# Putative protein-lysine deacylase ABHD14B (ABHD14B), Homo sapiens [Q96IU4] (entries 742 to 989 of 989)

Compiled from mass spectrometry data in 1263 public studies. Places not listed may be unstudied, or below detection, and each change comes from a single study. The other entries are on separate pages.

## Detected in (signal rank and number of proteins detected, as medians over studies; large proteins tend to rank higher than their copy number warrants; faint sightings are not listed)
* A673 cells; no. 4300 of 6300 (1 study)
* induced pluripotent stem cells; no. 4900 of 8000 (4 studies, 3900 to 5100)
* HFFF2 cells (Homo sapiens with Human betaherpesvirus 5); no. 4600 of 6800 (1 study)
* NCI-H929 cells; no. 5200 of 8500 (1 study)
* iPSC-derived dopaminergic neurons; no. 5300 of 8800 (1 study)
* fibroblasts (Homo sapiens with Murine respirovirus); no. 5000 of 7300 (1 study)

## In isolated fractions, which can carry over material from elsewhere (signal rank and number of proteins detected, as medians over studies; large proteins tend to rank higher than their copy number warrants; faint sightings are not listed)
* liver, RIPA-insoluble fraction; no. 140 of 1600 (1 study)
* liver, S9 fraction; no. 110 of 850 (1 study)
* seminal plasma, extracellular vesicles; no. 200 of 2200 (1 study)
* primary hepatocytes, culture medium; no. 120 of 870 (1 study)
* urine, extracellular vesicles; no. 170 of 1600 (8 studies, middle half 120 to 260)
* LS1034 cells, culture medium; no. 360 of 5700 (1 study)
* liver, RIPA-soluble fraction; no. 240 of 2200 (1 study)
* PANC-1 cells, culture medium; no. 300 of 2800 (1 study)
* SW480 cells, culture medium; no. 340 of 3700 (2 studies, 270 to 420)
* kidney tubulointerstitium, extracellular matrix-enriched fraction; no. 300 of 1500 (1 study)
* IMR-90 cells, soluble fraction; no. 660 of 7100 (1 study)
* HCT116 cells, culture medium; no. 390 of 2400 (1 study)
* blood, depleted of abundant proteins; no. 280 of 1100 (1 study)
* Caco-2 cells, culture medium; no. 390 of 2000 (1 study)
* bone marrow mesenchymal stromal cells, culture medium; no. 390 of 1900 (1 study)
* liver, low-speed pellet; no. 540 of 3600 (1 study)
* MDA-MB-231 cells, cytosol; no. 600 of 4200 (1 study)
* foreskin fibroblasts, cytoplasm; no. 710 of 5900 (1 study)
* MIA PaCa-2 cells, culture medium; no. 480 of 2600 (1 study)
* LoVo cells, culture medium; no. 440 of 2100 (1 study)
* HT-29 cells, culture medium; no. 450 of 2200 (1 study)
* adipocytes, culture medium; no. 390 of 1600 (1 study)
* lung, insoluble fraction; no. 380 of 1400 (1 study)
* MDS-L cells, nucleus; no. 540 of 2400 (1 study)
* SU-DHL-5 cells, chromatin; no. 660 of 3400 (1 study)
* brain microvascular endothelial cells, culture medium; no. 470 of 1700 (1 study)
* MIA PaCa-2 cells, soluble fraction; no. 530 of 2000 (1 study)
* engineered vascular tissue, ECM-enriched extract (guanidine); no. 1000 of 7800 (1 study)
* stomach, ultrafiltrate below 10 kDa; no. 490 of 1700 (1 study)
* liver, microsomes; no. 760 of 3800 (1 study)
* COLO 205 cells, culture medium; no. 580 of 2200 (1 study)
* myotubes, culture medium; no. 630 of 2500 (1 study)
* engineered vascular tissue, soluble extract; no. 1100 of 8100 (1 study)
* U2OS cells, nucleus; no. 710 of 3100 (1 study)
* glioblastoma cells, culture medium; no. 630 of 2300 (1 study)
* KE-37 cells, centrosomes; no. 750 of 3000 (1 study)
* glomerulus, cellular fraction; no. 660 of 2300 (1 study)
* colorectal cancer organoids, culture medium; no. 860 of 3700 (1 study)
* pancreatic ductal adenocarcinoma cells, secretome; no. 820 of 3100 (1 study)
* amniotic fluid, extracellular vesicles; no. 880 of 3400 (3 studies, 560 to 1100)
* HCT116 cells, cytoplasm; no. 860 of 3200 (1 study)
* LNCaP cells, extracellular vesicles; no. 970 of 3800 (1 study)
* BLaER1 cells, chromatin; no. 1100 of 4800 (1 study)
* IMR-90 cells, insoluble fraction; no. 1600 of 7300 (1 study)
* HEK293F cells, cytoplasm; no. 1400 of 5700 (1 study)
* A549 cells, early endosomes (Homo sapiens with Influenza A virus); no. 1800 of 7400 (1 study)
* spinal cord, synaptoneurosomes; no. 1700 of 5500 (1 study)

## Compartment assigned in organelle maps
* cytosol; U2OS cells, HEK293 cells, SGBS adipocytes, SGBS preadipocytes, A549 cells

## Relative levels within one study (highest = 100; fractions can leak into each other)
* haematopoietic and lymphoid cancer cell lines 100, large intestine cancer cell lines 62, stomach cancer cell lines 56, skin cancer cell lines 46, down to esophagus cancer cell lines 16
* SK-BR-3 cells 100, HCC1937 cells 67, HCC70 cells 57, LCC2 cells 55, down to HCC1187 cells 38
* T47D cells 100, HCC1419 cells 54, MDA-MB-157 cells 39, SUM149PT cells 34, down to CAL-51 cells 20
* hepatocytes 100, liver sinusoidal endothelial cells 8, Kupffer cells 7, hepatic stellate cells 4
* foreskin fibroblasts 100, embryoid bodies 35, embryonic stem cells 33
* foreskin fibroblasts 100, embryoid bodies 29, embryonic stem cells 25
* HCC1937 cells 100, T47D cells 94, MDA-MB-415 cells 32, BT-20 cells 19, down to MCF7 cells 13
* MM1 cells 100, SKM-1 cells 75, PL-21 cells 54, ML-2 cells 52, down to UT-7 cells 8
* SH-4 cells 100, A375 cells 98, G-361 cells 65, SK-MEL-3 cells 39, down to SK-MEL-1 cells 31
* COG-LL-394h cells 100, TALL-104 cells 95, NALM-6 cells 88, COG-LL-355h cells 88, down to 380 cells 24
* TT cells 100, COR-L24 cells 74, KYSE-270 cells 41, SU.86.86 cells 1
* foreskin fibroblasts 100, 2102Ep cells 27, embryonic stem cells 5
* iPSC-derived endothelial cells 100, HUVEC 87, induced pluripotent stem cells 14
* Jurkat cells 100, SK-N-AS cells 70, HEK293T cells 64, CAL-33 cells 13
* adipocytes 100, white adipose tissue 37, stromal vascular fraction 20
* U2OS cells 100, HCT116 cells 50, RPE1 cells 43, HEK293T cells 26
* HuH-1 cells 100, HepG2 cells 95, PLC/PRF/5 cells 75, SNU-387 cells 45, down to Huh7 cells 20
* NCI-H2030 cells 100, SK-MEL-2 cells 70, K562 cells 52, NCI-H1975 cells 32, down to MCF7 cells 22
* AsPC-1 cells 100, MIA PaCa-2 cells 41, SW1990 cells 35, PANC-1 cells 32, down to Panc 10.05 cells 23
* HuH-1 cells 100, HepG2 cells 94, PLC/PRF/5 cells 74, SNU-387 cells 45, down to PH5CH-LTm cells 13
* NCI-H1437 cells culture medium 100, NCI-H1975 cells culture medium 62, NCI-H23 cells culture medium 44
* PANC-1 and stellate cell co-culture 100, PANC-1 cells 90
* ES-2 cells 100, SK-OV-3 cells 87, OVSAHO cells 84, JHOC-5 cells 62, down to CaOV3 cells 29
* red blood cells 100, reticulocytes 50, bone marrow reticulocytes 9
* K562 cells 100, NOMO-1 cells 85, MOLM-16 cells 49
* MDA-MB-231 cells 100, MCF10A cells 93, BT-549 cells 48
* fractions of MDA-MB-231 cells: large extracellular vesicles 100, motile vesicles 99, blebbisomes 93, small extracellular vesicles 26

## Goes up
* human 22Rv1 prostate cancer cells | PeS-9 (4 µM, 48 h) vs DMSO vehicle | 3-fold (n=3)
* human 22Rv1 prostate cancer cells vs human RWPE-1 benign prostate epithelial cells | 22Rv1 prostate cancer cells vs benign RWPE-1 cells, both in MEM | 3-fold (n=3)
* human A375 melanoma cells | vemurafenib (24 h) vs untreated | 1.5-fold (n=3)
* human A549 lung carcinoma cells (lysate) | actinomycin D + nutlin-3a vs untreated | 17-fold (n=3)
* human A549 lung adenocarcinoma cells pre-treated with interferon alpha | RTCB knockout vs non-targeting control, both pre-treated with interferon alpha | 1.6-fold (n=4)
* human A549 lung adenocarcinoma cells | bleomycin (60 ug/mL, 72 h) vs DMSO control | 1.5-fold (n=5)
* ascending colon biopsies from pediatric patients | Crohn's disease affected area vs control | 2-fold (n=32)
* serum of patients undergoing elective major surgery | end of surgery vs before surgery | 1.7-fold (n=20)
* human Calu-3 cells | SARS-CoV-2 infection (24 h) vs mock | 1.8-fold (n=3)
* engineered cardiac microtissues from human embryonic stem cell-derived cardiomyocytes and fibroblasts | hESC-macrophage engraftment vs no macrophages, day 14 | 1.7-fold (n=9)
* cerebrospinal fluid from human patients | subarachnoid hemorrhage vs control | 1.7-fold (n=4)
* cultured human cells (FamC set) | Torin vs DMSO | 1.4-fold (n=4)
* secreted proteins in conditioned medium of cultured human cells | STM METTL3 inhibitor vs DMSO | 1.4-fold (n=4)
* human HCC827 lung adenocarcinoma cells | gefitinib-resistant HCC827/GR vs parental HCC827 | 1.7-fold (n=3)
* human HCT116 cells with auxin-inducible degron-tagged UPF1 | auxin-induced UPF1 depletion (24 h) vs DMSO | 1.9-fold (n=4)
* human HEK293 cells | MRPS27 knockout vs wild type | 2.6-fold (n=4)
* human HEK293T cells | DMAC1 knockout vs wild type | 1.8-fold (n=3)
* human HEK293T cells | NDUFA8 knockout vs wild type | 1.5-fold (n=3)
* human HEK293T cells | NDUFB10 knockout vs wild type | 1.5-fold (n=3)
* human HEK293T cells | cysteine-free medium vs complete medium (24 h) | 1.6-fold (n=4)
* hepatic progenitor cells (day 9 of differentiation) derived from human embryonic stem cells | HNF4A SUMO consensus motif mutant (K365R, D367A) vs wild type, at day 9 | 1.5-fold (n=4)
* human HL-60 acute myeloid leukemia cells | venetoclax-azacitidine resistant subline vs parental | 1.9-fold (n=4)
* human HT29 colorectal cancer cells | PHD2 and GSTP1 double knockout vs control | 1.7-fold (n=3)
* NP-40-insoluble fraction of human IMR90 lung fibroblasts | replicative senescent vs proliferative | 1.9-fold (n=4)
* NP-40-insoluble fraction of human IMR90 lung fibroblasts | replicative senescent vs proliferative, both ATP-supplemented | 1.6-fold (n=4)
* proliferative early-passage human IMR90 lung fibroblasts | Inflachromene (5 days) vs untreated | 1.5-fold (n=3)
* proliferative early-passage human IMR90 lung fibroblasts | serum starvation (0.01% FBS, 1 day) vs complete medium | 2-fold (n=3)
* H9 human embryonic stem cells differentiating into induced neurons by NGN2 induction | day 1 vs day 0 of neuronal differentiation | 1.5-fold (n=2)
* H9 human embryonic stem cells differentiating into induced neurons by NGN2 induction | day 2 vs day 0 of neuronal differentiation | 2.2-fold (n=2)
* H9 human embryonic stem cells differentiating into induced neurons by NGN2 induction | day 4 vs day 0 of neuronal differentiation | 3.7-fold (n=2)
* H9 human embryonic stem cells differentiating into induced neurons by NGN2 induction | day 6 vs day 0 of neuronal differentiation | 2.9-fold (n=2); this study has 3 more such comparisons
* human iPSC-derived cells carrying doxycycline-inducible NGN2, cultured feeder-free | day 7 of neuronal induction vs undifferentiated iPSCs | 2.2-fold (n=3)
* human iPSC-derived endothelial cells vs human induced pluripotent stem cells | iPSC-derived endothelial cells (day 21) vs undifferentiated iPSCs | 7-fold (n=3)
* human induced pluripotent stem cells differentiated into keratinocytes in culture | day 17 of differentiation vs day 0 | 5.2-fold (n=5)
* human induced pluripotent stem cells differentiated into keratinocytes in culture | passage 0 vs day 17 of differentiation | 1.8-fold (n=5)
* human KOLF2.1J iPSCs differentiated into neurons in culture | day 3 of neuronal differentiation vs undifferentiated iPSCs | 2.4-fold (n=5)
* human KOLF2.1J iPSCs differentiated into neurons in culture | day 10 of neuronal differentiation vs undifferentiated iPSCs | 1.6-fold (n=5)
* human KOLF2.1J iPSCs differentiated into neurons in culture | day 14 of neuronal differentiation vs undifferentiated iPSCs | 1.6-fold (n=5)
* human Ff-I01 iPSCs differentiated into hepatocyte-like cells in 2D culture | day 21 of differentiation vs day 0 iPSCs | 3.8-fold (n=3)
* human K562 chronic myeloid leukemia cells and their imatinib-resistant derivative ImR | imatinib-resistant ImR vs parental K562, both drug-free | 2-fold (n=4)
* left ventricular myocardial tissue of human adults | aortic valve stenosis vs mitral valve regurgitation | 1.6-fold (n=17)
* fresh-frozen tumour tissue from patients with liver or bile duct cancers | hepatocellular carcinoma vs intrahepatic cholangiocarcinoma on normal liver | 3.8-fold (n=6)
* human LNCaP prostate cancer cells vs human RWPE-1 benign prostate epithelial cells | LNCaP prostate cancer cells vs benign RWPE-1 cells, both in MEM | 2.7-fold (n=3)
* human MDA-MB-231 breast cancer cells | NEDD4 siRNA knockdown vs control siRNA | 1.3-fold (n=3)
* human MDA-MB-231 triple-negative breast cancer cells | radioresistant vs parental (radiosensitive) | 1.9-fold (n=3)
* WHO grade I meningioma tumour tissue from patients | formalin-fixed paraffin-embedded vs fresh frozen preservation | 3.5-fold (n=8)
* mitochondria isolated from human MOLM-13 Cas9-expressing leukemia cells | COX4I1 sgRNA vs control sgRNA | 1.5-fold (n=3)
* human NB4 promyelocytic leukemia cells differentiated with ATRA for 7 days | SKAP2 knockout vs wild type | 1.9-fold (n=3)
* pancreatic cells differentiated in vitro from human embryonic stem cell line HUES8 | day 59 duct-like organoids vs day 13 pancreatic progenitors | 2.9-fold (n=3)
* human PC3 prostate cancer cells vs human RWPE-1 benign prostate epithelial cells | PC3 prostate cancer cells vs benign RWPE-1 cells, both in MEM | 2.8-fold (n=3)
* orthotopic tumours from human VCaP prostate cancer cells grown in the prostate of male nude mice | castration-resistant VCaP-CR vs hormone-naive VCaP tumours | 3.4-fold (n=3)
* human erythrocytes isolated from peripheral blood vs human circulating reticulocytes isolated from peripheral blood | erythrocytes vs circulating reticulocytes | 2.1-fold (n=4)
* human ReNcell neural stem cells differentiated into neurons | day 18 vs day 0 of neuronal induction, 2D culture | 1.5-fold (n=2)
* human SH-SY5Y neuroblastoma cells | FT671 vs DMSO, undifferentiated | 1.6-fold (n=3)
* human SH-SY5Y neuroblastoma cells | differentiation for 10 days vs undifferentiated, wild type | 2.1-fold (n=3)
* human SK-MEL-239 BRAF V600E melanoma cells | KSR1 knockout vs parental | 1.8-fold (n=3)
* formalin-fixed paraffin-embedded soft tissue sarcoma tumours from patients | synovial sarcoma vs undifferentiated pleomorphic sarcoma | 2-fold (n=8)
* sonicate fluid from arthroplasty components removed at revision surgery from people | periprosthetic joint infection vs non-infectious arthroplasty failure | 1.5-fold (n=24)
* human SW620 colorectal adenocarcinoma cells vs human SW480 colorectal adenocarcinoma cells | SW620 vs SW480 cells | 1.5-fold (n=3)
* laser-microdissected grey matter of temporal cortex from human post-mortem brain | semantic dementia vs non-demented controls | 2.7-fold (n=22)
* post-mortem middle temporal lobe grey matter from human donors | early-onset Alzheimer's disease vs age-matched cognitively unimpaired younger controls | 1.6-fold (n=11)
* post-mortem middle temporal lobe grey matter from human donors | late-onset Alzheimer's disease vs age-matched cognitively unimpaired older controls | 1.6-fold (n=31)
* culture supernatant of human THP-1 cells | TNF plus cycloheximide (4 h) vs before treatment | 2.2-fold (n=4)
* culture supernatant of human THP-1 cells | TNF plus cycloheximide (24 h) vs before treatment | 2-fold (n=4)
* PMA-differentiated human THP-1 macrophages vs human THP-1 cells | PMA-differentiated M0 macrophages vs undifferentiated THP-1 monocytes | 1.6-fold (n=3)
* urine of people in living kidney transplantation | recipients 4 weeks after transplantation vs donors before transplantation | 2.1-fold (n=23)
* urine of people in living kidney transplantation | recipients 1 year after transplantation vs donors before transplantation | 3.6-fold (n=4)
* tissue-engineered human veins | reconditioning with whole blood vs decellularized | 4.1-fold (n=15)
* human WERI-RB1 retinoblastoma cells | etoposide-resistant WERI-ETOR vs parental WERI-RB1 | 2.3-fold (n=5)
* laser-microdissected formalin-fixed post-mortem human brain tissue | MS chronic inactive lesion vs control white matter | 4.1-fold (n=3)
* laser-microdissected formalin-fixed post-mortem human brain tissue | MS chronic inactive lesion vs MS periplaque white matter | 2.8-fold (n=3)

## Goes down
* adrenal gland tissue from children | adrenocortical tumour vs normal adrenal tissue | 1.7-fold (n=32)
* extracellular vesicles isolated from human amniotic fluid | term vs second trimester gestation | 2.3-fold (n=6)
* primary B cells isolated from human peripheral blood and cultured | EBV infection (2 days) vs uninfected | 1.7-fold (n=3)
* primary B cells isolated from human peripheral blood and cultured | EBV infection (4 days) vs uninfected | 2.5-fold (n=3)
* primary B cells isolated from human peripheral blood and cultured | EBV infection (7 days) vs uninfected | 2.7-fold (n=3)
* primary B cells isolated from human peripheral blood and cultured | EBV infection (14 days) vs uninfected | 2.7-fold (n=3)
* primary B cells isolated from human peripheral blood and cultured | EBV infection (28 days) vs uninfected | 3.2-fold (n=3)
* human bone marrow reticulocytes vs human circulating reticulocytes isolated from peripheral blood | bone marrow (immature) reticulocytes vs circulating reticulocytes | 5.7-fold (n=4)
* surgically resected breast tissue from patients with triple-negative breast cancer | triple-negative breast tumor vs matched adjacent non-tumor tissue | 1.6-fold (n=9)
* human BT-549 breast cancer cells vs human MCF-10A breast epithelial cells | BT-549 triple-negative breast cancer cells vs non-tumorigenic MCF-10A cells | 1.9-fold (n=9)
* primary chronic lymphocytic leukemia B cells from peripheral blood of patients, cultured ex vivo | 96 h after BCR stimulation vs before stimulation | 1.7-fold (n=6)
* colon tissue from colorectal cancer patients | colorectal cancer tumor vs adjacent normal tissue | 1.5-fold (n=45)
* conditioned medium of human DiFi colorectal cancer cells | 3D bioreactor vs 2D plate culture, supermeres | quantified only in Supermere 2D (n=3)
* pan-cytokeratin-positive keratinocytes laser-microdissected from FFPE skin biopsies of people | toxic epidermal necrolysis vs healthy skin | 2-fold (n=5)
* microdissected parenchymal regions of pancreas from pancreatic ductal adenocarcinoma patients | neoplastic parenchyma vs histologically healthy acinar parenchyma | 1.6-fold (n=9)
* human HCT116 colorectal cancer cells | BRG1 knockout after 8 months vs early time point | 1.3-fold (n=2)
* human FreeStyle 293-F (HEK293) suspension cells | AAV5 triple transfection (72 h) vs mock transfection | 1.6-fold (n=3)
* human HEK293T cells | chronic heat stress 39 °C for 1 day vs 37 °C, wild type | 1.7-fold (n=3)
* human HEK293T cells | chronic heat stress 39 °C for 4 days vs 37 °C, wild type | 1.7-fold (n=3)
* human HFF-1 foreskin fibroblasts | HCMV infection (72 h) vs mock, in wild-type cells | 1.8-fold (n=4)
* human HFF-1 foreskin fibroblasts | HCMV infection (72 h) vs mock, in ZAP knockout cells | 1.6-fold (n=4)
* human HFFF-TERT fibroblasts | MG132 (from 2 h after infection) vs no MG132, in vaccinia virus infection at 12 h | 1.5-fold (n=3)
* human induced pluripotent stem cells 201B7 vs human dermal fibroblasts HDF1388 in culture | iPSC 201B7 vs parental dermal fibroblasts | 14-fold (n=3)
* small extracellular vesicles from the supernatant of human iPSC-derived astrocytes | JC polyomavirus infection (day 21) vs mock infection | 2.1-fold (n=4)
* small extracellular vesicles from the supernatant of human iPSC-derived astrocytes | JC polyomavirus infection (day 28) vs mock infection | 1.7-fold (n=4)
* human Ff-I01 iPSCs differentiated into hepatocyte-like cells in 2D culture | day 4 of differentiation vs day 0 iPSCs | 1.5-fold (n=2)
* human Ff-I01 iPSCs differentiated into hepatocyte-like cells in 2D culture | day 7 of differentiation vs day 0 iPSCs | 1.7-fold (n=3)
* human Ff-I01 iPSCs differentiated into hepatocyte-like cells in 2D culture | day 11 of differentiation vs day 0 iPSCs | 1.5-fold (n=3)
* adjacent non-tumour kidney tissue from patients with chromophobe renal cell carcinoma | chromophobe renal cell carcinoma tumour vs adjacent healthy kidney tissue | 2-fold (n=10)
* liver tissue from patients with hepatocellular carcinoma | hepatocellular carcinoma tumor vs adjacent non-tumor tissue | 3.7-fold (n=124)
* liver tissue of hepatocellular carcinoma patients | hepatocellular carcinoma tumor vs matched adjacent non-tumor tissue | 3.1-fold (n=8)
* formalin-fixed paraffin-embedded liver tissue from patients with hepatocellular carcinoma | lymphocyte-rich hepatocellular carcinoma vs adjacent normal tissue | 2.2-fold (n=13)
* immune cell-depleted cell pellets (tumor, hepatocyte and stromal cells) from liver tissue of patients with hepatocellular carcinoma | hepatocellular carcinoma tumor vs adjacent non-tumorous liver | 2.3-fold (n=29)
* RIPA-soluble protein fraction of human liver tissue | severe alcohol-related hepatitis vs healthy liver | 2.9-fold (n=11)
* RIPA-soluble protein fraction of human liver tissue | severe alcohol-related hepatitis vs alcohol-related cirrhosis | 1.9-fold (n=12)
* RIPA-insoluble protein fraction of human liver tissue | severe alcohol-related hepatitis vs healthy liver | 3.4-fold (n=11)
* lung tissue of non-small cell lung cancer patients | lung tumor vs normal tumor-adjacent tissue | 1.6-fold (n=25)
* early-stage non-small cell lung cancer tumours | large cell neuroendocrine carcinoma vs adenocarcinoma | 1.3-fold (n=10)
* laser-microdissected cells from FFPE lymph node tissue of a patient with composite lymphoma | classical Hodgkin lymphoma cells vs germinal centre B cells | 2.1-fold (n=4, technical repeats)
* laser-microdissected cells from FFPE lymph node tissue of a patient with composite lymphoma | classical Hodgkin lymphoma cells vs small lymphocytic lymphoma cells | 2.2-fold (n=4, technical repeats)
* cytosolic fraction of human MB135 myoblasts with inducible PABPN1 Ala16 | doxycycline-induced expanded PABPN1 (Ala16) vs vehicle | 1.5-fold (n=3)
* human MHH-ES-1 Ewing sarcoma cells with doxycycline-inducible EWSR1-FLI1 shRNA | doxycycline-induced EWSR1-FLI1 knockdown vs untreated | 1.8-fold (n=3)
* mitochondria isolated from COX4I1-knockout human MOLM-13 leukemia cells | wild-type COX4I1 cDNA vs empty vector | 1.4-fold (n=3)
* formalin-fixed paraffin-embedded pancreas tissue from people | acinar cell carcinoma vs normal | 2.1-fold (n=9)
* formalin-fixed paraffin-embedded pancreas tissue from people | pancreatoblastoma vs normal | 2-fold (n=9)
* formalin-fixed paraffin-embedded pancreas tissue from people | pancreatic ductal adenocarcinoma vs normal | 2.4-fold (n=9)
* human induced pluripotent stem cell-derived retinal pigment epithelium monolayers | 48 h after enzymatic dissociation vs undissociated monolayer | 1.5-fold (n=3)
* human RPE1 cells arrested in G1 with palbociclib | palbociclib alone (enlarged) vs palbociclib plus Torin1 for 6 days | 1.4-fold (n=3)
* human SKOV3-IP1 ovarian cancer cells | 500 nM decitabine vs untreated | 1.9-fold (n=3)
* tumour interstitial fluid from human skin tumour biopsies | squamous cell carcinoma vs basal cell carcinoma | 2-fold (n=7)

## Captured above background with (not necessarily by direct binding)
* human cerebrospinal fluid peptides in the flow-through of mixed-mode anion exchange glycopeptide enrichment | nanoparticle set B enrichment vs no nanoparticles | 3.9-fold (n=2)
* neutravidin pull-downs of clicked probe-labeled proteins from human epithelial cancer cells | x-alk-IAA probe with UV vs DMSO vehicle | quantified only in x-alk-IAA UV (n=4)
* neutravidin pull-downs of clicked probe-labeled proteins from human epithelial cancer cells | alk-IAA vs DMSO vehicle | quantified only in alk-IAA (n=4)
* His-PARP10 pull-downs from human HCT116 cell lysate | PARP10 pull-down vs control pull-down | 2.2-fold (n=4)
* anti-AGT immunoprecipitates from human HEK293 cells | AGT-Mi-expressing cells vs untransfected cells, anti-AGT pull-down | 3-fold (n=3)
* Strep-Tactin pull-downs from human HEK293 Jump-In cells expressing Strep-HA tagged bait | SLC6A8 wild-type pull-down vs GFP alone | quantified only in SLC6A8 WT (n=2)
* anti-HA pull-downs from human HEK293T AIFM1 knockout cells | AIFM1-HA pull-down vs mock | 3.1-fold (n=4)
* StcE E447D mucin pull-downs from human K562 leukemia cell lysate vs human K562 leukemia cell lysate | StcE E447D pull-down vs unenriched lysate | 6.7-fold (n=3)
* human L3.6pl pancreatic cancer cells | 3D spheroids (tumor-initiating cell enriched) vs 2D culture | 1.6-fold (n=2)
* anti-HSP27 immunoprecipitations from human LNCaP prostate cancer cells | HSP27 immunoprecipitation vs beads-only control | 2.1-fold (n=3)
* affinity purifications from human OVCAR5 cells | PPP4R3A-Venus vs Venus alone, V5 control cells, untreated | quantified only in V5 R3A (n=3)
* affinity purifications from human OVCAR5 cells | PPP4R3A-Venus vs Venus alone, V5-CT45 cells, untreated | quantified only in CT45 R3A (n=3)
* primary high-grade serous ovarian cancer cells derived from patient ascites and cultured ex vivo | 3D spheres enriched for cancer stem cells vs adherent 2D culture | 2.1-fold (n=10)
* anti-GFP pull-downs from human U2OS cells | GFP-VPS4a pull-down vs GFP control pull-down | quantified only in VPS4a bait (n=3)

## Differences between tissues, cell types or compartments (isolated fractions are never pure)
* Homo sapiens | embryonal carcinoma cells vs foreskin fibroblasts | 3.4-fold lower (n=3)
* Homo sapiens | primary adipocytes vs stromal vascular fraction | 5.1-fold higher (n=7)
* guanidine-HCl extracts of thoracic aortic aneurysm tissue from patients | anion exchange late peak vs early peak | 2.5-fold higher (n=3)
* extracellular vesicles isolated by density gradient from postmortem brain tissue of individuals with Alzheimer's disease | density fraction 8 vs fraction 1 | 3.5-fold lower (n=5)
* Homo sapiens CD4+ T cells | nucleus vs cytosol, resting cells | 4.2-fold lower (n=3)
* Homo sapiens CD4+ T cells | membrane/organelle fraction vs cytosol, resting cells | 3.9-fold lower (n=3)
* Homo sapiens | artery vs adjacent parenchyma, non-demented control | 2.8-fold higher (n=4)
* conditioned medium of human DiFi colorectal cancer cells | exomeres vs extracellular vesicle pellet, 3D culture | quantified only in EV pellet 3D (n=3)
* conditioned medium of human DiFi colorectal cancer cells | supermeres vs extracellular vesicle pellet, 3D culture | quantified only in EV pellet 3D (n=3)
* Homo sapiens | embryonic stem cells vs foreskin fibroblasts | 19-fold lower (n=3)
* Homo sapiens | fibroblasts vs iPSCs | 7.4-fold higher (n=3)
* Homo sapiens | foreskin fibroblasts vs H9 embryonic stem cells | 3-fold higher (n=3)
* Homo sapiens | foreskin fibroblasts vs HS980 embryonic stem cells | 3.9-fold higher (n=3)
* Homo sapiens | immortalized HCMEC/D3 cells vs primary HBMVEC | 1.7-fold higher (n=3)
* Homo sapiens | hepatic stellate cells vs hepatocytes | 20-fold lower (n=3)
* Homo sapiens | HepG2 cells vs PH5CH hepatocytes | 3.7-fold higher (n=3)
* Homo sapiens | HLE cells vs PH5CH hepatocytes | 1.6-fold higher (n=3)
* Homo sapiens | HUVECs vs iPSCs | 5.9-fold higher (n=3)
* Homo sapiens | KURAMOCHI vs OVSAHO cells | 1.8-fold lower (n=6)
* Homo sapiens | KURAMOCHI vs CAOV3 cells | 1.5-fold higher (n=6)
* sorted cells of the IDH1-mutant astrocytoma-derived line LGG275 after growth factor withdrawal | CD44-negative GLAST-negative oligodendrocyte-like cells vs CD44-positive GLAST-positive astrocyte-like cells | 1.8-fold lower (n=3)
* Homo sapiens | liver sinusoidal endothelial cells vs hepatocytes | 13-fold lower (n=3)
* extracellular vesicles from human MDA-MB-231 breast cancer cells | MoVes vs small EVs | 3.5-fold higher (n=3)
* Homo sapiens | monocytes vs CD8+ T cells | 1.9-fold lower (n=4)
* Homo sapiens | hSYN1::dTomato+ neurons vs SOX2::EGFP+ progenitors at day 90 | 1.4-fold lower (n=3)
* human SW480 colorectal cancer cells | small extracellular vesicles vs cell lysate | 1.7-fold higher (n=3)
* human SW480 colorectal cancer cells | large extracellular vesicles vs cell lysate | 1.9-fold higher (n=3)
* human SW620 colorectal cancer cells | small extracellular vesicles vs cell lysate | 1.6-fold higher (n=3)
* human SW620 colorectal cancer cells | large extracellular vesicles vs cell lysate | 2.2-fold higher (n=3)
* human SW620 colorectal cancer cells | small membrane-bound remnants vs cell lysate | 1.6-fold higher (n=3)
* Homo sapiens trophectoderm stem cells | extracellular vesicles vs whole cell lysate | 2.2-fold higher (n=6)
* Homo sapiens | whole adipose tissue vs stromal vascular fraction | 1.7-fold higher (n=7)